== TRM1 – Thioredoxin M-type, chloroplastic in Zea mays ==

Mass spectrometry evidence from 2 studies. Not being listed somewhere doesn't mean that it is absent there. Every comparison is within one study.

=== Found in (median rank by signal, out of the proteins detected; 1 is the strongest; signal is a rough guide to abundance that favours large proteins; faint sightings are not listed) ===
  leaf: rank 120 of 1200 (1 study)

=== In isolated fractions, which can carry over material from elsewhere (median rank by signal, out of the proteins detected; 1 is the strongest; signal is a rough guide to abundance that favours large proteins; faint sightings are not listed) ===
  leaf, depleted of abundant proteins: rank 39 of 2100 (1 study)

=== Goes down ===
  leaves of popcorn inbred line P2 (high nitrogen use efficiency) at V6 stage; low nitrogen (10% N) vs high nitrogen (100% N): 8.7x (n=3)
  RuBisCO-depleted leaf extracts of maize inbred B73; drought (10 days) vs well-watered, in inbred B73: 1.9x (n=3)